Title: NAE 16:3

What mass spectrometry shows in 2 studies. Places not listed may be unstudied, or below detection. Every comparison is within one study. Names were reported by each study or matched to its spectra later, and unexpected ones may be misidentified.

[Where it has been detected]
- blood serum (Mus musculus)  1 study
- liver (Mus musculus)  1 study
- brain (Mus musculus)  1 study